Title: Svop (Synaptic vesicle 2-related protein), Rattus norvegicus

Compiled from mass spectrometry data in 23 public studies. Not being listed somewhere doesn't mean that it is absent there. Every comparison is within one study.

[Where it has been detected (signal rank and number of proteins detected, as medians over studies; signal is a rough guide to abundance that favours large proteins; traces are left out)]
• lateral septum | no. 2100 of 3800 (1 study)
• spinal cord | no. 2900 of 6200 (3 studies, 2600 to 3600)
• medial amygdala | no. 2500 of 4500 (1 study)
• cerebellum molecular layer | no. 2900 of 5100 (1 study)
• nucleus accumbens | no. 3200 of 5900 (2 studies, 3000 to 3300)
• hippocampus | no. 3100 of 5600 (5 studies, 1800 to 3700)
• brain | no. 3300 of 6100 (2 studies, 1700 to 4800)
• cortical neurons | no. 3000 of 4700 (1 study)
• neurointermediate lobe of pituitary | no. 4000 of 7800 (1 study)
• cerebellar white matter | no. 3200 of 4900 (1 study)
• frontal cortex | no. 3700 of 5800 (2 studies, 2800 to 4600)
• cardiomyocytes | no. 3600 of 5500 (1 study)
• INS-1E cells | no. 5400 of 10000 (1 study)

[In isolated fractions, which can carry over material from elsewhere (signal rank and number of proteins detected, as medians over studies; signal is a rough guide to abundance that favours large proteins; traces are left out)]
• brain, synaptic vesicles | no. 460 of 2300 (2 studies, 350 to 560)

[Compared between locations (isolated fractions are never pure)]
• synaptic vesicle fraction vs synaptosome fraction, in Rattus norvegicus brain: 6.9-fold higher (n=3)
• cytoplasm vs total lysate, in Rattus norvegicus INS-1E cells: 6.5-fold lower (n=3)
• membrane fraction vs total lysate, in Rattus norvegicus INS-1E cells: 1.5-fold higher (n=3)